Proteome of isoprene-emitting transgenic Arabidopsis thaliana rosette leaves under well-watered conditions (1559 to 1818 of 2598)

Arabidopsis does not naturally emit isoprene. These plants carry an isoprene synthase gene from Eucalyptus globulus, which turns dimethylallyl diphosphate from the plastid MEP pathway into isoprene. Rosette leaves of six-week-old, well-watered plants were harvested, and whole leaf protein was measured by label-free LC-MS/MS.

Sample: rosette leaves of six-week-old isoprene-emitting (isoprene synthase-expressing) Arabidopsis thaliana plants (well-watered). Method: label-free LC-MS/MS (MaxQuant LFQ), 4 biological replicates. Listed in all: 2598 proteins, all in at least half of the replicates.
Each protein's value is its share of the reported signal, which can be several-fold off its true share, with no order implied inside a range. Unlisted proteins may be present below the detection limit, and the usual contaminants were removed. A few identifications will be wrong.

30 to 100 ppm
{"gene": "AAE7", "protein": "Acetate/butyrate--CoA ligase AAE7, peroxisomal"}
{"gene": "ABC1K3", "protein": "Protein ACTIVITY OF BC1 COMPLEX KINASE 3, chloroplastic"}
{"gene": "ABC1K8", "protein": "Protein ACTIVITY OF BC1 COMPLEX KINASE 8, chloroplastic"}
{"gene": "ABCE2", "protein": "ABC transporter E family member 2"}
{"gene": "ABCI6", "protein": "ABC transporter I family member 6, chloroplastic"}
{"gene": "ABCI8", "protein": "Iron-sulfur cluster assembly SufBD family protein ABCI8, chloroplastic"}
{"gene": "ACA4", "protein": "Calcium-transporting ATPase 4, plasma membrane-type"}
{"gene": "AGP31", "protein": "Non-classical arabinogalactan protein 31"}
{"gene": "AHASS1", "protein": "Acetolactate synthase small subunit 1, chloroplastic"}
{"gene": "AIG2LB", "protein": "AIG2-like protein B"}
{"gene": "ALDH10A9", "protein": "Aminoaldehyde dehydrogenase ALDH10A9, peroxisomal"}
{"gene": "APG", "protein": "GDSL esterase/lipase APG"}
{"gene": "APG3", "protein": "Peptide chain release factor APG3, chloroplastic"}
{"gene": "ASD1", "protein": "Alpha-L-arabinofuranosidase 1"}
{"gene": "At1g01800", "protein": "NAD(P)-binding Rossmann-fold superfamily protein"}
{"gene": "At1g04680", "protein": "Probable pectate lyase 1"}
{"gene": "At1g06650", "protein": "1-aminocyclopropane-1-carboxylate oxidase homolog 3"}
{"gene": "At1g10510", "protein": "Emb2004"}
{"gene": "At1g18270", "protein": "Ketose-bisphosphate aldolase class-II family protein"}
{"gene": "AT1G20225.1", "protein": ""}
{"gene": "At1g21080", "protein": "At1g21080/T22I11_9"}
{"gene": "At1g27090", "protein": "(thale cress) hypothetical protein"}
{"gene": "At1g32220", "protein": "Uncharacterized protein At1g32220, chloroplastic"}
{"gene": "AT1G36390.2", "protein": ""}
{"gene": "At1g48610", "protein": "Putative DNA-binding protein At1g48610"}
{"gene": "At1g57770", "protein": "FAD/NAD(P)-binding oxidoreductase family protein"}
{"gene": "At1g64710", "protein": "Alcohol dehydrogenase-like 4"}
{"gene": "At1g67350", "protein": "At1g67350"}
{"gene": "At1g70820", "protein": "phosphoglucomutase (alpha-D-glucose-1,6-bisphosphate-dependent)"}
{"gene": "At1g76010", "protein": "Uncharacterized protein At1g76010"}
{"gene": "At2g20690", "protein": "Riboflavin synthase"}
{"gene": "At2g24280", "protein": "Alpha/beta-Hydrolases superfamily protein"}
{"gene": "At2g26340", "protein": "Expressed protein"}
{"gene": "AT2G26740.1", "protein": ""}
{"gene": "At2g28790", "protein": "Pathogenesis-related thaumatin superfamily protein"}
{"gene": "At2g29340", "protein": "Tropinone reductase homolog At2g29340"}
{"gene": "At2g39080", "protein": "Uncharacterized protein At2g39080"}
{"gene": "At2g44310", "protein": "(thale cress) hypothetical protein"}
{"gene": "At3g07670", "protein": "Rubisco methyltransferase family protein"}
{"gene": "AT3G07720.1", "protein": ""}
{"gene": "At3g12345", "protein": "(thale cress) hypothetical protein"}
{"gene": "AT3G12915.1", "protein": ""}
{"gene": "At3g15090", "protein": "AT3g15090/K15M2_24"}
{"gene": "At3g16850", "protein": "Pectin lyase-like superfamily protein"}
{"gene": "At3g19340", "protein": "Aminopeptidase (DUF3754)"}
{"gene": "At3g20790", "protein": "NAD(P)-binding Rossmann-fold superfamily protein"}
{"gene": "AT3G23700.1", "protein": ""}
{"gene": "At3g43540", "protein": "Initiation factor 4F subunit (DUF1350)"}
{"gene": "At3g47560", "protein": "Alpha/beta-Hydrolases superfamily protein"}
{"gene": "At3g48140", "protein": "(thale cress) hypothetical protein"}
{"gene": "At3g57890", "protein": "TBCC domain-containing protein 1"}
{"gene": "At3g62530", "protein": "Uncharacterized protein At3g62530"}
{"gene": "At4g02340", "protein": "soluble epoxide hydrolase"}
{"gene": "AT4G10060.1", "protein": ""}
{"gene": "At4g10480", "protein": "Nascent polypeptide-associated complex subunit alpha-like protein 4"}
{"gene": "At4g15545", "protein": "Uncharacterized protein At4g15545"}
{"gene": "At4g18030", "protein": "Probable methyltransferase PMT14"}
{"gene": "At4g20830", "protein": "Berberine bridge enzyme-like 19"}
{"gene": "At4g26910", "protein": "Dihydrolipoyllysine-residue succinyltransferase component of 2-oxoglutarate dehydrogenase complex 2, mitochondrial"}
{"gene": "At4g29590", "protein": "S-adenosyl-L-methionine-dependent methyltransferases superfamily protein"}
{"gene": "At4g30310", "protein": "FGGY carbohydrate kinase domain-containing protein"}
{"gene": "At4g33760", "protein": "Aspartate--tRNA ligase, chloroplastic/mitochondrial"}
{"gene": "At4g37550", "protein": "Acetamidase/Formamidase family protein"}
{"gene": "At5g01010", "protein": "Uncharacterized protein At5g01010"}
{"gene": "At5g12950", "protein": "Proline-tRNA ligase (DUF1680)"}
{"gene": "At5g13200", "protein": "GEM-like protein 5"}
{"gene": "AT5G17710.1", "protein": ""}
{"gene": "At5g24165", "protein": "(thale cress) hypothetical protein"}
{"gene": "At5g38980", "protein": "At5g38980"}
{"gene": "At5g46070", "protein": "Uncharacterized protein At5g46070"}
{"gene": "At5g47840", "protein": "Adenylate kinase 2, chloroplastic"}
{"gene": "At5g48790", "protein": "LOW PSII ACCUMULATION protein (DUF1995)"}
{"gene": "At5g48960", "protein": "HAD-superfamily hydrolase, subfamily IG, 5'-nucleotidase"}
{"gene": "At5g57330", "protein": "glucose-6-phosphate 1-epimerase"}
{"gene": "At5g58030", "protein": "Trafficking protein particle complex subunit"}
{"gene": "At5g59250", "protein": "D-xylose-proton symporter-like 3, chloroplastic"}
{"gene": "At5g65750", "protein": "2-oxoglutarate dehydrogenase, E1 component"}
{"gene": "At5g65840", "protein": "Thioredoxin superfamily protein"}
{"gene": "At5g66420", "protein": "AT5g66420/K1F13_7"}
{"gene": "AVPL1/AVPL2", "protein": "Pyrophosphate-energized membrane proton pump 2"}
{"gene": "BG3", "protein": "Probable glucan endo-1,3-beta-glucosidase BG3"}
{"gene": "BGAL9", "protein": "Beta-galactosidase 9"}
{"gene": "CAO", "protein": "Signal recognition particle 43 kDa protein, chloroplastic"}
{"gene": "CATHB3", "protein": "Cathepsin B-like protease 3"}
{"gene": "CER2", "protein": "Protein ECERIFERUM 2"}
{"gene": "CLC2", "protein": "Clathrin light chain 2"}
{"gene": "CLPD", "protein": "Chaperone protein ClpD, chloroplastic"}
{"gene": "CUT1", "protein": "3-ketoacyl-CoA synthase 6"}
{"gene": "CYC1-2", "protein": "Cytochrome c1 2, heme protein, mitochondrial"}
{"gene": "CYP26-2", "protein": "Peptidyl-prolyl cis-trans isomerase CYP26-2, chloroplastic"}
{"gene": "CYP84A1", "protein": "Cytochrome P450 84A1"}
{"gene": "CYS6", "protein": "Cysteine proteinase inhibitor 6"}
{"gene": "DDB1A", "protein": "DNA damage-binding protein 1a"}
{"gene": "E1-BETA-2", "protein": "Pyruvate dehydrogenase E1 component subunit beta-3, chloroplastic"}
{"gene": "EMB2768", "protein": "Tyrosine--tRNA ligase, chloroplastic/mitochondrial"}
{"gene": "EXPA11", "protein": "Expansin-A11"}
{"gene": "FDH", "protein": "3-ketoacyl-CoA synthase 10"}
{"gene": "FKBP12", "protein": "Peptidyl-prolyl cis-trans isomerase FKBP12"}
{"gene": "FKBP15-1", "protein": "Peptidyl-prolyl cis-trans isomerase FKBP15-1"}
{"gene": "FUC95A", "protein": "Alpha-L-fucosidase 2"}
{"gene": "GAE6", "protein": "UDP-glucuronate 4-epimerase 6"}
{"gene": "GDH2", "protein": "Glutamate dehydrogenase 2"}
{"gene": "GER2/GER1", "protein": "Putative GDP-L-fucose synthase 2"}
{"gene": "GGR", "protein": "Heterodimeric geranylgeranyl pyrophosphate synthase small subunit, chloroplastic"}
{"gene": "GLDH", "protein": "L-galactono-1,4-lactone dehydrogenase, mitochondrial"}
{"gene": "GLP4", "protein": "Germin-like protein subfamily 2 member 1"}
{"gene": "GPX2", "protein": "Probable glutathione peroxidase 2"}
{"gene": "GRF7", "protein": "14-3-3-like protein GF14 nu"}
{"gene": "GRXS17", "protein": "Monothiol glutaredoxin-S17"}
{"gene": "GSDA", "protein": "Guanosine deaminase"}
{"gene": "GSTT1", "protein": "Glutathione S-transferase T1"}
{"gene": "HEMA2", "protein": "Glutamyl-tRNA reductase 2, chloroplastic"}
{"gene": "HP30-1", "protein": "Chloroplastic import inner membrane translocase subunit HP30-1"}
{"gene": "ILA", "protein": "Protein ILITYHIA"}
{"gene": "IMPA4", "protein": "Importin subunit alpha-4"}
{"gene": "INVE", "protein": "Alkaline/neutral invertase E, chloroplastic"}
{"gene": "IPP2", "protein": "Isopentenyl-diphosphate Delta-isomerase II, chloroplastic"}
{"gene": "KIN14A", "protein": "Kinesin-like protein KIN-14A"}
{"gene": "LOG8", "protein": "Cytokinin riboside 5'-monophosphate phosphoribohydrolase LOG8"}
{"gene": "MAGO", "protein": "Protein mago nashi homolog"}
{"gene": "MBP1", "protein": "Myrosinase-binding protein 1"}
{"gene": "MORF8", "protein": "Multiple organellar RNA editing factor 8, chloroplastic/mitochondrial"}
{"gene": "MSI4", "protein": "WD-40 repeat-containing protein MSI4"}
{"gene": "MSRB2", "protein": "Peptide methionine sulfoxide reductase B2, chloroplastic"}
{"gene": "NAP1;2", "protein": "Nucleosome assembly protein 1;2"}
{"gene": "ND5", "protein": "NADH-ubiquinone oxidoreductase chain 5"}
{"gene": "NHL3", "protein": "NDR1/HIN1-like protein 3"}
{"gene": "NIA2", "protein": "Nitrate reductase [NADH] 2"}
{"gene": "NMT3", "protein": "Phosphoethanolamine N-methyltransferase 3"}
{"gene": "NPF2.10", "protein": "Protein NRT1/ PTR FAMILY 2.10"}
{"gene": "OEP24B", "protein": "Outer envelope pore protein 24B, chloroplastic"}
{"gene": "OST1B", "protein": "Dolichyl-diphosphooligosaccharide--protein glycosyltransferase subunit 1B"}
{"gene": "PAE12", "protein": "Pectin acetylesterase 12"}
{"gene": "PDIL1-3", "protein": "Protein disulfide isomerase-like 1-3"}
{"gene": "PER31", "protein": "Peroxidase 31"}
{"gene": "PEX11C", "protein": "Peroxisomal membrane protein 11C"}
{"gene": "PIP1-5", "protein": "Probable aquaporin PIP1-5"}
{"gene": "PME61", "protein": "Probable pectinesterase/pectinesterase inhibitor 61"}
{"gene": "PNSB5", "protein": "Photosynthetic NDH subunit of subcomplex B 5, chloroplastic"}
{"gene": "PPH1", "protein": "Protein phosphatase 2C 57"}
{"gene": "PRF1", "protein": "Profilin-1"}
{"gene": "PRP19B", "protein": "Pre-mRNA-processing factor 19 homolog 2"}
{"gene": "PSL5", "protein": "Probable glucan 1,3-alpha-glucosidase"}
{"gene": "PUR7", "protein": "Phosphoribosylaminoimidazole-succinocarboxamide synthase, chloroplastic"}
{"gene": "PUX10", "protein": "Plant UBX domain-containing protein 10"}
{"gene": "QCR9", "protein": "Cytochrome b-c1 complex subunit 9, mitochondrial"}
{"gene": "RABF1", "protein": "Ras-related protein RABF1"}
{"gene": "RABG3A", "protein": "Ras-related protein RABG3a"}
{"gene": "RAD23D", "protein": "Ubiquitin receptor RAD23d"}
{"gene": "RH11", "protein": "DEAD-box ATP-dependent RNA helicase 11"}
{"gene": "RHM3", "protein": "Trifunctional UDP-glucose 4,6-dehydratase/UDP-4-keto-6-deoxy-D-glucose 3,5-epimerase/UDP-4-keto-L-rhamnose-reductase RHM3"}
{"gene": "RPL5A", "protein": "Large ribosomal subunit protein uL18z"}
{"gene": "RPN9B", "protein": "26S proteasome non-ATPase regulatory subunit 13 homolog B"}
{"gene": "rps18", "protein": "Small ribosomal subunit protein bS18c"}
{"gene": "RPS23B/RPS23A", "protein": "Small ribosomal subunit protein uS12y"}
{"gene": "RPS26C", "protein": "Small ribosomal subunit protein eS26x"}
{"gene": "RPT4B/RPT4A", "protein": "26S proteasome regulatory subunit S10B homolog B"}
{"gene": "RTNLB3", "protein": "Reticulon-like protein B3"}
{"gene": "SCAMP3", "protein": "Secretory carrier-associated membrane protein 3"}
{"gene": "SEC10a", "protein": "Exocyst complex component SEC10a"}
{"gene": "SEC13A", "protein": "Protein transport protein SEC13 homolog A"}
{"gene": "SEOA", "protein": "Protein SIEVE ELEMENT OCCLUSION A"}
{"gene": "SGT1B", "protein": "Protein SGT1 homolog B"}
{"gene": "SKP1A", "protein": "SKP1-like protein 1A"}
{"gene": "SNF4", "protein": "Sucrose nonfermenting 4-like protein"}
{"gene": "STP1", "protein": "Sugar transport protein 1"}
{"gene": "SUC2", "protein": "Sucrose transport protein SUC2"}
{"gene": "SUMO1", "protein": "Small ubiquitin-related modifier 1"}
{"gene": "SVR3", "protein": "Putative elongation factor TypA-like SVR3, chloroplastic"}
{"gene": "TIF3D1", "protein": "Eukaryotic translation initiation factor 3 subunit D"}
{"gene": "TOC33", "protein": "Translocase of chloroplast 33, chloroplastic"}
{"gene": "TOL1", "protein": "TOM1-like protein 1"}
{"gene": "TOM9-2", "protein": "Mitochondrial import receptor subunit TOM9-2"}
{"gene": "TSA1", "protein": "TSK-associating protein 1"}
{"gene": "UAH", "protein": "Ureidoglycolate hydrolase"}
{"gene": "UCRY", "protein": "Cytochrome b-c1 complex subunit 10, mitochondrial"}
{"gene": "VAMP722/VAMP721/VAMP726/…", "protein": "Vesicle-associated membrane protein 722"}
{"gene": "VIK", "protein": "Serine/threonine-protein kinase VIK"}
{"gene": "VTE6", "protein": "Protein VTE6, chloroplastic"}
{"gene": "XPO1", "protein": "Protein EXPORTIN 1A"}
{"gene": "XTH32", "protein": "Probable xyloglucan endotransglucosylase/hydrolase protein 32"}
{"gene": "XTH6", "protein": "Probable xyloglucan endotransglucosylase/hydrolase protein 6"}

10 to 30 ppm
{"gene": "ABCC1", "name": "ABC transporter C family member 1"}
{"gene": "ADH1", "name": "Alcohol dehydrogenase class-P"}
{"gene": "ADNT1", "name": "Mitochondrial adenine nucleotide transporter ADNT1"}
{"gene": "AP2M", "name": "AP-2 complex subunit mu"}
{"gene": "AT1G04530.1", "name": ""}
{"gene": "At1g22410", "name": "Phospho-2-dehydro-3-deoxyheptonate aldolase"}
{"gene": "At1g28140", "name": "F3H9.20 protein"}
{"gene": "At1g33810", "name": "Uncharacterized protein"}
{"gene": "At1g48210", "name": "Protein kinase superfamily protein"}
{"gene": "At1g50380", "name": "Prolyl endopeptidase"}
{"gene": "At1g63660", "name": "GMP synthase [glutamine-hydrolyzing]"}
{"gene": "At1g65270", "name": "ER membrane protein complex subunit 10"}
{"gene": "At1g65820", "name": "Glutathione S-transferase 3, mitochondrial"}
{"gene": "At2g34160", "name": "Uncharacterized protein At2g34160"}
{"gene": "At2g36580", "name": "Pyruvate kinase"}
{"gene": "At2g45300", "name": "3-phosphoshikimate 1-carboxyvinyltransferase, chloroplastic"}
{"gene": "At2g46100", "name": "(thale cress) hypothetical protein"}
{"gene": "AT3G15690.1", "name": ""}
{"gene": "AT3G48720.1", "name": ""}
{"gene": "AT3G55220.1", "name": ""}
{"gene": "At4g01883", "name": "Coenzyme Q-binding protein COQ10 START domain-containing protein"}
{"gene": "At4g08520", "name": "Coatomer subunit zeta-3"}
{"gene": "At4g13200", "name": "Uncharacterized protein At4g13200, chloroplastic"}
{"gene": "AT4G17100.1", "name": ""}
{"gene": "At4g24930", "name": "Thylakoid lumenal 17.9 kDa protein, chloroplastic"}
{"gene": "At4g27720.1", "name": "Molybdate-anion transporter"}
{"gene": "At4g28740", "name": "LOW PSII ACCUMULATION-like protein"}
{"gene": "At4g33625", "name": "At4g33625"}
{"gene": "At4g35850", "name": "Pentatricopeptide repeat-containing protein At4g35850, mitochondrial"}
{"gene": "AT4G39960.1", "name": ""}
{"gene": "At5g48480", "name": "Uncharacterized protein At5g48480"}
{"gene": "BGAL8", "name": "Beta-galactosidase 8"}
{"gene": "BSK7", "name": "Serine/threonine-protein kinase BSK7"}
{"gene": "BSL1", "name": "Serine/threonine-protein phosphatase BSL1"}
{"gene": "CCR1", "name": "Cinnamoyl-CoA reductase 1"}
{"gene": "CHI1", "name": "Chalcone--flavanone isomerase 1"}
{"gene": "CLO", "name": "110 kDa U5 small nuclear ribonucleoprotein component CLO"}
{"gene": "CTPA2", "name": "Carboxyl-terminal-processing peptidase 2, chloroplastic"}
{"gene": "CYP19-3", "name": "Peptidyl-prolyl cis-trans isomerase CYP19-3"}
{"gene": "CYS4", "name": "Cysteine proteinase inhibitor 4"}
{"gene": "DHS1", "name": "Phospho-2-dehydro-3-deoxyheptonate aldolase 1, chloroplastic"}
{"gene": "DWF5", "name": "7-dehydrocholesterol reductase"}
{"gene": "EIF4A3", "name": "Eukaryotic initiation factor 4A-III homolog"}
{"gene": "FER1", "name": "Ferritin-1, chloroplastic"}
{"gene": "FRO1", "name": "NADH dehydrogenase [ubiquinone] iron-sulfur protein 4, mitochondrial"}
{"gene": "GAMMACA1", "name": "Gamma carbonic anhydrase 1, mitochondrial"}
{"gene": "GDPDL1", "name": "Glycerophosphodiester phosphodiesterase GDPDL1"}
{"gene": "GPAT4", "name": "Glycerol-3-phosphate 2-O-acyltransferase 4"}
{"gene": "HCAR", "name": "7-hydroxymethyl chlorophyll a reductase, chloroplastic"}
{"gene": "HXK2", "name": "Hexokinase-2"}
{"gene": "IGPS", "name": "Indole-3-glycerol phosphate synthase, chloroplastic"}
{"gene": "IMDH2", "name": "3-isopropylmalate dehydrogenase 2, chloroplastic"}
{"gene": "KDSA1", "name": "2-dehydro-3-deoxyphosphooctonate aldolase 1"}
{"gene": "KTI5", "name": "Kunitz trypsin inhibitor 5"}
{"gene": "LTPG1", "name": "Non-specific lipid transfer protein GPI-anchored 1"}
{"gene": "LYSA1", "name": "Diaminopimelate decarboxylase 1, chloroplastic"}
{"gene": "ND2", "name": "NADH-ubiquinone oxidoreductase chain 2"}
{"gene": "NPF8.3", "name": "Protein NRT1/ PTR FAMILY 8.3"}
{"gene": "OEP64", "name": "Outer envelope protein 64, chloroplastic"}
{"gene": "P2", "name": "NADP-dependent alkenal double bond reductase P2"}
{"gene": "PDS5A", "name": "Sister chromatid cohesion protein PDS5 homolog A"}
{"gene": "PECT1", "name": "Ethanolamine-phosphate cytidylyltransferase"}
{"gene": "PFK5", "name": "ATP-dependent 6-phosphofructokinase 5, chloroplastic"}
{"gene": "PME44", "name": "Probable pectinesterase/pectinesterase inhibitor 44"}
{"gene": "PPOX2", "name": "Protoporphyrinogen oxidase 2, chloroplastic/mitochondrial"}
{"gene": "RTNLB5", "name": "Reticulon-like protein B5"}
{"gene": "SEOB", "name": "Protein SIEVE ELEMENT OCCLUSION B"}
{"gene": "SMD3B/SMD3A", "name": "Small nuclear ribonucleoprotein SmD3b"}
{"gene": "STR2", "name": "Thiosulfate/3-mercaptopyruvate sulfurtransferase 2"}
{"gene": "STT3A", "name": "Dolichyl-diphosphooligosaccharide--protein glycosyltransferase subunit STT3A"}
{"gene": "SYT5", "name": "Synaptotagmin-5"}
{"gene": "UGE1", "name": "Bifunctional UDP-glucose 4-epimerase and UDP-xylose 4-epimerase 1"}
{"gene": "UGT78D2", "name": "Flavonol 3-O-glucosyltransferase"}
{"gene": "VDAC4", "name": "Mitochondrial outer membrane protein porin 4"}
{"gene": "VLN4", "name": "Villin-4"}
{"gene": "WHY1", "name": "Single-stranded DNA-binding protein WHY1, chloroplastic"}
{"gene": "XK1", "name": "D-ribulose kinase"}
{"gene": "ycf4", "name": "Photosystem I assembly protein Ycf4"}